## Homo sapiens G patch domain-containing protein 11 (GPATCH11)

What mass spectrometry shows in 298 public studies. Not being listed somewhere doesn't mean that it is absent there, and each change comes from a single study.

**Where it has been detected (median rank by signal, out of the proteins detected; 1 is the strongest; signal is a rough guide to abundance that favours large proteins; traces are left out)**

- patient-derived glioblastoma cells — rank 510 of 4100 (1 study)
- 143B cells — rank 690 of 4500 (1 study)
- AMO-1 cells — rank 830 of 2600 (1 study)
- bone marrow plasma cells — rank 1800 of 5900 (1 study)
- OCI-Ly1 cells — rank 2000 of 7900 (1 study)
- Flp-In T-REx 293 cells — rank 2200 of 8300 (1 study)
- lymphoma cell lines — rank 2500 of 9100 (1 study)
- 1321N1 cells — rank 2900 of 11000 (1 study)
- SK-MEL-28 cells — rank 3000 of 11000 (1 study)
- RPMI-8226 cells — rank 2300 of 6200 (2 studies, 2200 to 2400)
- DAOY cells — rank 2300 of 5900 (2 studies, 2100 to 2600)
- hematopoietic stem cells — rank 1800 of 3500 (1 study)
- SK-MEL-147 cells — rank 2800 of 8000 (1 study)
- hESC-derived organoids — rank 2700 of 7200 (1 study)
- chronic lymphocytic leukemia cells — rank 2100 of 4000 (2 studies, 1700 to 2400)
- OPM-2 cells — rank 2900 of 8100 (1 study)
- U1 cells (Homo sapiens with Human immunodeficiency virus 1) — rank 2700 of 6400 (1 study)
- MM.1S cells — rank 2800 of 6900 (4 studies, 2400 to 3400)
- HT-1080 cells — rank 3100 of 8200 (3 studies, 3000 to 5400)
- U937 cells — rank 2800 of 6800 (2 studies, 2700 to 3000)
- THP-1 macrophages (Homo sapiens with Vaccinia virus) — rank 2900 of 7200 (1 study)
- MD55A3 cells — rank 3000 of 7700 (1 study)
- VL-17A cells — rank 2700 of 6100 (1 study)
- SUM159PT cells — rank 2900 of 6800 (2 studies, 2600 to 3200)
- MelJuSo cells — rank 2900 of 6700 (1 study)
- peripheral blood AML blasts — rank 2600 of 5500 (1 study)
- Kasumi-1 cells — rank 2400 of 4300 (2 studies, 2200 to 2600)
- SaOS-2 cells — rank 2600 of 5400 (2 studies, 1400 to 3900)
- peripheral blood leukemia cells — rank 2700 of 5600 (3 studies, 2400 to 3000)
- aortic smooth muscle cells — rank 2700 of 5300 (1 study)
- AML cells — rank 2900 of 6300 (2 studies, 2300 to 3500)
- testis — rank 2800 of 5700 (1 study)
- CD34+ hematopoietic stem/progenitor cells — rank 3100 of 7000 (1 study)
- MRC-5 cells — rank 2200 of 3500 (1 study)
- RC-K8 cells — rank 3400 of 7800 (1 study)
- HEK293T cells — rank 3200 of 7200 (18 studies, middle half 2600 to 4000)
- BeWo b30 cells — rank 2400 of 4000 (1 study)
- UM-UC-3 cells — rank 2800 of 5200 (1 study)
- NALM-6 cells — rank 3500 of 8100 (1 study)
- U2OS cells — rank 3400 of 7800 (6 studies, 2300 to 6000)
- dermal fibroblasts — rank 2800 of 4900 (2 studies, 1800 to 3700)
- NCI-H929 cells — rank 3600 of 8500 (1 study)
- LP-1 cells — rank 3600 of 8100 (1 study)
- Ishikawa cells — rank 3300 of 6800 (1 study)
- THP-1 cells — rank 3200 of 6300 (4 studies, 2700 to 3900)
- AC16 cells — rank 3200 of 6500 (2 studies, 3100 to 3300)
- MV4-11 cells — rank 3400 of 7000 (4 studies, 2600 to 4900)
- Merkel cell carcinoma xenograft tumor (Homo sapiens with Mus musculus) — rank 4200 of 11000 (1 study)
- HFFF-TERT fibroblasts (Homo sapiens with Human betaherpesvirus 5) — rank 3600 of 7800 (1 study)
- LNCaP cells — rank 3800 of 8800 (1 study)
- imBMEP-A cells — rank 2400 of 3500 (1 study)
- MOLT-4 cells — rank 2900 of 5000 (1 study)
- 293T cells (Homo sapiens with Severe acute respiratory syndrome coronavirus 2) — rank 3500 of 7600 (1 study)
- melanoma cells — rank 3500 of 7400 (1 study)
- peripheral blood mononuclear cells — rank 3100 of 5900 (2 studies, 2000 to 4300)
- 293T cells — rank 3600 of 7600 (1 study)
- NCI-H660 cells — rank 4000 of 9500 (1 study)
- medulloblastoma — rank 3800 of 8200 (1 study)
- OVCAR-8 cells — rank 3400 of 6600 (1 study)
- medulloblastoma tumor — rank 3800 of 8300 (1 study)
- AC16 cells (Homo sapiens with Severe acute respiratory syndrome coronavirus 2) — rank 2800 of 4400 (1 study)
- SEM cells — rank 3800 of 8100 (1 study)
- MAST109 cells — rank 3900 of 8700 (1 study)
- SK-N-BE(2) cells — rank 3500 of 6800 (2 studies, 3400 to 3500)
- HLE-B3 cells — rank 2900 of 4600 (1 study)
- leukemic stem/progenitor cells — rank 3700 of 7800 (1 study)
- T-ALL cells — rank 3700 of 7500 (1 study)
- KM12 cells — rank 3500 of 6700 (1 study)
- luminal progenitor cells — rank 3300 of 5800 (1 study)
- HEK293 cells — rank 3600 of 7100 (24 studies, middle half 3200 to 4500)
- WM239A cells — rank 3600 of 7200 (1 study)
- prostate cancer cells — rank 4000 of 8400 (2 studies, 3800 to 4100)
- K562 cells — rank 3700 of 7200 (14 studies, middle half 2800 to 3900)
- hTERT RPE-1 cells — rank 3900 of 7800 (2 studies, 3600 to 4100)
- JJN-3 cells — rank 4000 of 8400 (1 study)
- LPS141 cells — rank 4000 of 8200 (1 study)
- HMC3 cells — rank 4000 of 8100 (2 studies, 3900 to 4100)
- NCI-H1568 cells — rank 3800 of 7200 (1 study)
- BLM cells — rank 3900 of 7700 (1 study)
- SK-MEL-2 cells — rank 4000 of 8000 (1 study)
- HaCaT cells (Homo sapiens with Human alphaherpesvirus 1) — rank 3700 of 6600 (1 study)
- PSN1 cells — rank 4300 of 8900 (1 study)
- A549 cells — rank 4100 of 8000 (8 studies, middle half 3500 to 4600)
- LM2 cells — rank 3900 of 7400 (1 study)
- COR-L24 cells — rank 4200 of 8500 (1 study)
- KCNR cells — rank 4300 of 8700 (1 study)
- mobilized peripheral blood CD34+ cells — rank 4200 of 8300 (1 study)
- neural progenitor cells — rank 3500 of 5700 (1 study)
- Ramos cells — rank 3800 of 6700 (2 studies, 3300 to 4300)
- CD4+ T cells — rank 4100 of 7700 (2 studies, 4000 to 4100)
- glioma stem cells — rank 4300 of 8500 (2 studies, 3900 to 4600)
- cervical squamous cell carcinoma cells — rank 3700 of 6300 (1 study)
- NB4 cells — rank 3600 of 6000 (1 study)
- cancer cell lines — rank 4000 of 7300 (1 study)
- A375 cells — rank 3800 of 6500 (8 studies, middle half 3000 to 3900)
- fibroblasts — rank 4100 of 7500 (2 studies, 4000 to 4200)
- AsPC-1 cells — rank 3900 of 6700 (1 study)
- MDA-MB-231 cells — rank 3700 of 6100 (10 studies, middle half 2900 to 3900)
- DU145 cells — rank 3700 of 6200 (2 studies, 3600 to 3900)
- JeKo-1 cells — rank 3500 of 5500 (1 study)
- U-87 MG cells — rank 4200 of 7900 (2 studies, 3500 to 5000)
- Hs 578T cells — rank 3500 of 5500 (1 study)
- K029A cells — rank 3900 of 6600 (1 study)
- RKO cells — rank 4100 of 7300 (3 studies, 3500 to 4300)
- iPSC-derived dopaminergic neurons — rank 4500 of 8800 (1 study)
- EGI-1 cells — rank 3700 of 5800 (1 study)
- PANC-1 cells — rank 4400 of 8200 (2 studies, 4100 to 4700)
- cerebral organoids — rank 4100 of 7200 (4 studies, 3100 to 5000)
- Panc 10.05 cells — rank 3600 of 5500 (1 study)
- fibroblasts (Homo sapiens with Murine respirovirus) — rank 4200 of 7300 (1 study)
- neurons — rank 3700 of 5800 (1 study)
- HFFF-TERT fibroblasts (Homo sapiens with Vaccinia virus) — rank 4100 of 6900 (2 studies, 3000 to 5200)
- osteosarcoma cells — rank 4200 of 7100 (1 study)
- HAP1 cells — rank 4300 of 7600 (5 studies, 3300 to 5900)
- Caco-2 cells — rank 4200 of 7400 (1 study)
- HEL92.1.7 cells — rank 3800 of 5800 (1 study)
- A375R cells — rank 3700 of 5600 (1 study)
- NCI-H2030 cells — rank 4400 of 7900 (1 study)
- A431 cells — rank 3900 of 6200 (2 studies, 2400 to 5400)
- Flp-In 293 cells — rank 4400 of 7700 (1 study)
- HFFF-TERT fibroblasts — rank 4100 of 6900 (2 studies, 3000 to 5300)
- H441 cells — rank 4400 of 7700 (2 studies, 4300 to 4400)
- SW620 cells — rank 4200 of 7200 (2 studies, 4100 to 4400)
- SK-N-BE(2) cells (Homo sapiens with Human alphaherpesvirus 3) — rank 3700 of 5600 (1 study)
- MEG-01 cells — rank 4300 of 7300 (2 studies, 3600 to 5000)
- telencephalic organoids — rank 3800 of 5900 (1 study)
- SU.86.86 cells — rank 4500 of 7900 (1 study)
- SW1463 cells — rank 4700 of 8600 (1 study)
- gastric cancer cell lines — rank 4300 of 7500 (1 study)
- PC-3 cells — rank 4400 of 7600 (3 studies, 3900 to 5100)
- Caco-2 cells (Homo sapiens with Severe acute respiratory syndrome coronavirus 2) — rank 4300 of 7400 (1 study)
- SH-SY5Y cells — rank 4500 of 8000 (10 studies, middle half 3900 to 5100)
- SW480 cells — rank 4500 of 7900 (5 studies, 3100 to 4800)
- ML-2 cells — rank 3900 of 5800 (1 study)
- retinal pigment epithelium — rank 4300 of 7100 (1 study)
- HCT116 cells — rank 4900 of 9000 (3 studies, 4600 to 6600)
- Mono-Mac-6 cells — rank 4000 of 6000 (1 study)
- double-positive cells — rank 3900 of 5800 (1 study)
- mesenchymal stem cells — rank 4500 of 7500 (1 study)
- SET-2 cells — rank 4000 of 5900 (1 study)
- BE(2)-C cells — rank 4500 of 7400 (1 study)
- TIG-3 cells — rank 4200 of 6700 (1 study)
- NCI-H1975 cells — rank 4600 of 7900 (1 study)
- RS4;11 cells — rank 4000 of 5800 (1 study)
- DLD-1 cells — rank 4900 of 8900 (3 studies, 4400 to 6200)
- PL-21 cells — rank 4000 of 5700 (1 study)
- Ewing sarcoma cells — rank 4500 of 7300 (1 study)
- cultured cancer cells — rank 4800 of 8300 (1 study)
- PLB-985 cells — rank 4000 of 5900 (1 study)
- 22Rv1 cells — rank 4500 of 7300 (1 study)
- iPSC-derived astrocytes (Homo sapiens with JC polyomavirus) — rank 4600 of 7600 (1 study)
- TEX cells — rank 4400 of 6800 (1 study)
- Huh7 cells (Homo sapiens with Severe acute respiratory syndrome coronavirus 2) — rank 4600 of 7600 (1 study)
- T-REx-293 cells — rank 5000 of 8900 (1 study)
- MFM223 and MDA-MB-231 cells — rank 4400 of 6900 (1 study)
- MIA PaCa-2 cells — rank 4400 of 6900 (4 studies, 3200 to 4700)
- HepG2 cells — rank 4800 of 8200 (7 studies, 4200 to 5200)
- KG-1a cells — rank 4200 of 6000 (1 study)
- GAMG cells — rank 4600 of 7400 (1 study)
- CD8+ CAR-T cells — rank 4300 of 6400 (1 study)
- bone marrow mesenchymal stem cells — rank 4500 of 7100 (1 study)
- A2780 cells — rank 4700 of 7600 (2 studies, 4600 to 4800)
- Huh7 cells — rank 5100 of 9000 (4 studies, 4700 to 6800)
- Mast97 cells — rank 5100 of 8700 (1 study)
- HFFF-TERT fibroblasts (Homo sapiens with human cytomegalovirus) — rank 4600 of 7300 (1 study)
- HEK293 Flp-In cells — rank 5000 of 8400 (1 study)
- HaCaT cells — rank 5000 of 8400 (3 studies, 3500 to 5200)
- giant cell tumor of bone cells — rank 4600 of 7000 (1 study)
- SW1990 cells — rank 4600 of 7000 (1 study)
- glioblastoma cells — rank 5100 of 8700 (2 studies, 4400 to 5900)
- QBI-293 cells — rank 4600 of 7000 (1 study)
- MCF-7 cells — rank 5000 of 8300 (5 studies, 2700 to 5600)
- colon organoids — rank 4600 of 6800 (1 study)
- Jurkat cells — rank 4900 of 7600 (6 studies, 3300 to 5800)
- HMy2.C1R cells — rank 4900 of 7700 (1 study)
- MDA-MB-468 cells — rank 5900 of 11000 (1 study)
- LNCaP AI cells — rank 4700 of 6700 (1 study)
- GP2d cells — rank 4700 of 6700 (1 study)
- GSC456 glioblastoma stem cells — rank 4800 of 7000 (1 study)
- HT-29 cells — rank 4700 of 6800 (1 study)
- Calu-3 cells (Homo sapiens with Severe acute respiratory syndrome coronavirus 2) — rank 4900 of 7400 (1 study)
- mammary xenograft tumor (Homo sapiens with Mus musculus) — rank 5200 of 8100 (1 study)
- urothelial cells (Homo sapiens with BK polyomavirus) — rank 5000 of 7500 (1 study)
- SNU-C5 cells — rank 5300 of 8000 (1 study)
- MEL202 R625G-DEG cells — rank 5300 of 7900 (1 study)
- SNU-C5 cells (Homo sapiens with Escherichia coli) — rank 5700 of 9100 (1 study)
- Calu-3 cells — rank 5100 of 7400 (1 study)
- IMR-90 cells — rank 5100 of 7500 (1 study)
- urothelial cells — rank 5200 of 7500 (1 study)
- BT-20 cells — rank 5400 of 8100 (1 study)
- renal proximal tubular epithelial cells (Homo sapiens with BK polyomavirus) — rank 5200 of 7500 (1 study)
- TT cells — rank 5500 of 8100 (1 study)
- trophectoderm-like cells — rank 5800 of 8600 (1 study)
- LS180 cells — rank 6500 of 11000 (1 study)

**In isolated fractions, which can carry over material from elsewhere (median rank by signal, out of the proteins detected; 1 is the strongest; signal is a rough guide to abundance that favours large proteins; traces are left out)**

- SU-DHL-5 cells, chromatin — rank 190 of 3400 (1 study)

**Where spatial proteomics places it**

- nucleus — NCI-H1975 cells, NCI-H2009 cells
- nucleus/chromatin — U2OS cells
- cytosol (UniProt gives chromosome and centromere) — HEK293 cells
- cytosol — SGBS adipocytes

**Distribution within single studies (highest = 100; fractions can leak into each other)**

- haematopoietic and lymphoid cancer cell lines 100, autonomic ganglia cancer cell lines 46, skin cancer cell lines 45, kidney cancer cell lines 41, down to thyroid cancer cells 20
- BT-20 cells 100, MDA-MB-157 cells 87, CAL-51 cells 80, MCF7 cells 63, down to HCC1419 cells 50
- COR-L24 cells 100, SU.86.86 cells 75, TT cells 37, KYSE-270 cells 24
- HLF cells 100, PH5CH hepatocytes 88, HLE cells 79, HuH-6 cells 72, down to Hep3B cells 18
- SK-MEL-147 cells 100, LPS141 cells 55, BLM cells 52, SK-MEL-2 cells 50, down to MCF7 cells 18
- PH5CM-LTb1 cells 100, PH5CH-LTm cells 95, HLF cells 78, PH5CH cells 69, down to Hep3B cells 14
- fractions of neural stem cells: nucleus 100, whole 38, cytosol 35

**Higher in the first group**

- embryoid bodies vs iPSCs — embryoid bodies differentiated from human hi12 iPSCs vs human hi12 induced pluripotent stem cells — 1.6× (n=3)
- embryoid body differentiation vs undifferentiated stem cells — embryoid bodies differentiated from human H9 embryonic stem cells vs human H9 embryonic stem cells — 1.3× (n=3)
- 5 µM FRB56 vs untreated — patient-derived GNS166 glioma stem cells cultured as adherent neural stem cell cultures — 1.8× (n=4)
- day 1 vs day 0 of neuronal differentiation — H9 human embryonic stem cells differentiating into induced neurons by NGN2 induction — 1.6× (n=2)
- day 2 vs day 0 of neuronal differentiation — H9 human embryonic stem cells differentiating into induced neurons by NGN2 induction — 2.1× (n=2)
- day 4 vs day 0 of neuronal differentiation — H9 human embryonic stem cells differentiating into induced neurons by NGN2 induction — 2.4× (n=2)
- day 6 vs day 0 of neuronal differentiation — H9 human embryonic stem cells differentiating into induced neurons by NGN2 induction — 2.3× (n=2); this study has 3 more such comparisons
- day 7 of neuronal induction vs undifferentiated iPSCs — human iPSC-derived cells carrying doxycycline-inducible NGN2, cultured feeder-free — 2.2× (n=3)
- day 3 of neuronal differentiation vs undifferentiated iPSCs — human KOLF2.1J iPSCs differentiated into neurons in culture — 4.4× (n=5)
- day 7 of neuronal differentiation vs undifferentiated iPSCs — human KOLF2.1J iPSCs differentiated into neurons in culture — 2.3× (n=5)
- day 10 of neuronal differentiation vs undifferentiated iPSCs — human KOLF2.1J iPSCs differentiated into neurons in culture — 2.3× (n=5)
- day 14 of neuronal differentiation vs undifferentiated iPSCs — human KOLF2.1J iPSCs differentiated into neurons in culture — 2.1× (n=5)
- day 4 of differentiation vs day 0 iPSCs — human Ff-I01 iPSCs differentiated into hepatocyte-like cells in 2D culture — 2.7× (n=2)
- day 7 of differentiation vs day 0 iPSCs — human Ff-I01 iPSCs differentiated into hepatocyte-like cells in 2D culture — 4.9× (n=3)
- day 9 of differentiation vs day 0 iPSCs — human Ff-I01 iPSCs differentiated into hepatocyte-like cells in 2D culture — 5.2× (n=3)
- large cell neuroendocrine carcinoma vs adenocarcinoma — early-stage non-small cell lung cancer tumours — 1.4× (n=10)
- STARD7 shRNA knockdown vs control shRNA — human MCF7 breast cancer cells — 1.8× (n=3)
- radioresistant vs parental (radiosensitive) — human MDA-MB-231 triple-negative breast cancer cells — 1.6× (n=3)
- 5 uM brequinar (24 h) vs DMSO — human PaTu-8902 pancreatic cancer cells — 1.4× (n=3)
- 48 h after enzymatic dissociation vs undissociated monolayer — human induced pluripotent stem cell-derived retinal pigment epithelium monolayers — 1.3× (n=3)
- 10 µM TBBPS vs DMSO (4 days) — in vitro differentiated human SGBS adipocytes — 1.5× (n=4)
- 10 µM TBBPS vs DMSO (8 days) — in vitro differentiated human SGBS adipocytes — 1.5× (n=4)
- VZV infection (22 h) vs uninfected — human SK-N-BE2 neuroblastoma cells — 1.7× (n=4)
- VZV infection (30 h) vs uninfected — human SK-N-BE2 neuroblastoma cells — 1.6× (n=4)
- 500 nM decitabine vs untreated — human SKOV3-IP1 ovarian cancer cells — 2.5× (n=3)
- 2% DMSO vs N2B27 medium without DMSO — human naive pluripotent stem cells differentiated in 2D culture toward trophectoderm — 1.6×

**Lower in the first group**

- dexamethasone (1 µM, 48 h) vs untreated — human A549 lung adenocarcinoma cells — 1.6× (n=4)
- wild-type IFN-beta 10x vs mock — human A549 lung epithelial cells carrying an ISG15-promoter Renilla reporter (AIR cells) — 1.5× (n=3)
- IFN-beta deltaS13 10x vs mock — human A549 lung epithelial cells carrying an ISG15-promoter Renilla reporter (AIR cells) — 1.7× (n=3)
- doxycycline-induced EWSR1-FLI1 knockdown vs untreated — human A673 Ewing sarcoma cells with doxycycline-inducible EWSR1-FLI1 shRNA — 2.3× (n=3)
- EBV infection (2 days) vs uninfected — primary B cells isolated from human peripheral blood and cultured — 1.3× (n=3)
- EBV infection (4 days) vs uninfected — primary B cells isolated from human peripheral blood and cultured — 1.4× (n=3)
- EBV infection (7 days) vs uninfected — primary B cells isolated from human peripheral blood and cultured — 1.3× (n=3)
- EBV infection (14 days) vs uninfected — primary B cells isolated from human peripheral blood and cultured — 1.7× (n=3)
- doxycycline-induced EWSR1-FLI1 knockdown vs untreated — human EW-22 Ewing sarcoma cells with doxycycline-inducible EWSR1-FLI1 shRNA — 2.3× (n=3)
- replicative senescent vs proliferative — NP-40-insoluble fraction of human IMR90 lung fibroblasts — 2.5× (n=4)
- replicative senescent vs proliferative, both ATP-supplemented — NP-40-soluble fraction of human IMR90 lung fibroblasts — 1.9× (n=4)
- replicative senescent vs proliferative — total lysate of human IMR90 lung fibroblasts — 1.8× (n=4)
- Inflachromene (5 days) vs untreated — proliferative early-passage human IMR90 lung fibroblasts — 2.1× (n=3)
- serum starvation (0.01% FBS, 1 day) vs complete medium — proliferative early-passage human IMR90 lung fibroblasts — 3× (n=3)
- replicative senescence vs proliferative cells — human IMR90 lung fibroblasts — 1.7× (n=4)
- imatinib-resistant ImR vs parental K562, both drug-free — human K562 chronic myeloid leukemia cells and their imatinib-resistant derivative ImR — 1.8× (n=4)
- differentiation day 2 (48 h) vs proliferating myoblasts (day -1) — immortalized human KM155C25 skeletal muscle satellite cells — 1.4× (n=3)
- differentiation day 3 (72 h) vs proliferating myoblasts (day -1) — immortalized human KM155C25 skeletal muscle satellite cells — 1.6× (n=3)
- differentiation day 4 (96 h) vs proliferating myoblasts (day -1) — immortalized human KM155C25 skeletal muscle satellite cells — 1.6× (n=3)
- 10 nM R1881 vs ethanol vehicle — human LNCaP cells grown in charcoal-stripped serum medium — 1.6× (n=3)
- CD44 siRNA knockdown vs control — human MDA-MB-231 breast cancer cells — 1.3× (n=3)
- palbociclib (7 days) vs DMSO, in serum-containing medium — human MDA-MB-231 breast cancer cells — 2.9× (n=2)
- palbociclib (7 days) vs DMSO, serum-free medium for the last 24 h — human MDA-MB-231 breast cancer cells — 2.6× (n=3)
- CD44 siRNA knockdown vs control — human MDA-MB-468 breast cancer cells — 1.3× (n=3)
- doxycycline-induced EWSR1-FLI1 knockdown vs untreated — human MHH-ES-1 Ewing sarcoma cells with doxycycline-inducible EWSR1-FLI1 shRNA — 1.8× (n=3)
- doxycycline-induced CDS2 knockout vs DMSO vehicle — human OMM2.5 uveal melanoma cells expressing Cas9 with a doxycycline-inducible CDS2 sgRNA — 4.4× (n=3)
- 500 nM brequinar (7 days) vs DMSO — human PaTu-8902 pancreatic cancer cells — 1.3× (n=3)
- PC3 prostate cancer cells vs benign RWPE-1 cells, both in MEM — human PC3 prostate cancer cells vs human RWPE-1 benign prostate epithelial cells — 1.7× (n=3)
- doxycycline-induced EWSR1-FLI1 knockdown vs untreated — human RD-ES Ewing sarcoma cells with doxycycline-inducible EWSR1-FLI1 shRNA — 2× (n=3)
- day 3 vs day 0 of neuronal induction, 2D culture — human ReNcell neural stem cells differentiated into neurons — 1.4× (n=2)
- day 8 vs day 0 of neuronal induction, 2D culture — human ReNcell neural stem cells differentiated into neurons — 1.5× (n=2)
- day 18 vs day 0 of neuronal induction, 2D culture — human ReNcell neural stem cells differentiated into neurons — 1.5× (n=2)
- day 3 vs day 0 of neuronal induction, 3D culture — human ReNcell neural stem cells differentiated into neurons — 1.3× (n=2); this study has 2 more such comparisons
- 10 µM TBBPA vs DMSO (8 days) — in vitro differentiated human SGBS adipocytes — 2.3× (n=4)
- retinoic acid in 10% FBS for 6 days vs undifferentiated — human SH-SY5Y neuroblastoma cells — 2.1× (n=3)
- retinoic acid then retinoic acid plus TPA in 10% FBS for 6 days vs undifferentiated — human SH-SY5Y neuroblastoma cells — 1.8× (n=3)
- differentiation for 10 days vs undifferentiated, wild type — human SH-SY5Y neuroblastoma cells — 1.6× (n=3)
- chronic vs acute stimulation at day 8 — in vitro stimulated primary human T cells — 4.3× (n=3)
- GPX1 shRNA knockdown vs non-targeting control shRNA — human T-5H-FC#1 myxoid liposarcoma model cells transduced with lentiviral shRNA, grown as adherent monolayer cultures — 2.4× (n=3)
- Semliki Forest virus infection vs mock — human THP-1 cells — 1.7× (n=4)
- PMA-differentiated M0 macrophages vs undifferentiated THP-1 monocytes — PMA-differentiated human THP-1 macrophages vs human THP-1 cells — 1.9× (n=3)

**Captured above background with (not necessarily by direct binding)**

- DHX15 pull-down vs control IgG — immunoprecipitates from cultured human cells carrying a control Renilla sgRNA — 38× (n=3)
- BirA*-ARGLU1 pull-down vs BirA* alone, both vehicle-treated — BioID streptavidin pull-downs of BirA*-ARGLU1 from human Flp-In T-REx 293 cells vs streptavidin pull-downs of BirA* control from human Flp-In T-REx 293 cells — quantified only in ARGLU1 vehicle (n=2)
- BirA-RAD18 vs BirA control, both UV-exposed with biotin — streptavidin pull-downs from human HEK-293 cells expressing AP-ubiquitin and BirA constructs — 2.6× (n=3)
- organic solvent extraction followed by Ti4+-IMAC capture vs total cell lysate — human 293T cells — quantified only in Ti4+-IMAC capture (n=3)
- PSMA4-BirA* pull-down vs BirA* alone — streptavidin pull-downs from human HEK293T (Flp-In T-REx 293) cells with tetracycline-induced expression of the biotin ligase BirA*, grown with biotin — 2.8× (n=4)
- probe BG135 pull-down vs control beads — streptavidin bead pull-downs from lysate of human INA-6 myeloma cells — quantified only in probe BG135 (n=3)
- TurboID-Δ40p53α pull-down vs TurboID alone — streptavidin pull-downs from human U2OS Flp-In T-REx cells expressing TurboID fusions, induced with tetracycline for 24 h — quantified only in Δ40p53α (n=3)

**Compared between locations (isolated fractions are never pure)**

- HepG2 cells vs PH5CH hepatocytes — Homo sapiens — 1.5× lower (n=3)
- nucleus vs whole cell input — human neural stem cells — 2.5× higher (n=4)
- nucleus vs cytosol — human neural stem cells — 2.7× higher (n=4)

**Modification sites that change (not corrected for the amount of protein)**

- K149 acetylation (Q8N954): KANSL2 knockout vs wild type — human JJN3 multiple myeloma cells — 1.4× higher (n=4)
- S117 phosphorylation (Q8N954): 10% serum (10 min) vs untreated — human HaCaT cells — 65× higher (n=4)
- S117 phosphorylation (Q8N954): DYRK1A(WT)-SFB overexpression vs parental — human RPE-1 retinal pigment epithelial cells — 2.8× lower (n=4)
- S117 phosphorylation (Q8N954): kinase-dead DYRK1A(K188R)-SFB vs wild-type DYRK1A-SFB overexpression — human RPE-1 retinal pigment epithelial cells — 2.8× higher (n=4)
- S141 phosphorylation (Q8N954): cisplatin for 24 h vs untreated, V5 control cells — human OVCAR5 ovarian cancer cells — 1.7× lower (n=4)
- S141 phosphorylation (Q8N954): cisplatin for 24 h vs untreated, V5-CT45 cells — human OVCAR5 ovarian cancer cells — 2.7× lower (n=4)
- S141 phosphorylation (Q8N954): USP7 inhibitor (2 h) vs untreated — human retinal pigment epithelial cells — 1.3× higher (n=3)
- S141 phosphorylation (Q8N954): USP7 inhibitor (4 h) vs untreated — human retinal pigment epithelial cells — 1.6× higher (n=2)
- S141 phosphorylation (Q8N954): okadaic acid vs untreated — human retinal pigment epithelial cells — 2.6× higher (n=3)
- Y234 phosphorylation (Q8N954): 30 min anti-IgM stimulation vs unstimulated, both with DMSO solvent — human BL-2 Burkitt lymphoma cells — 2.2× higher (n=2)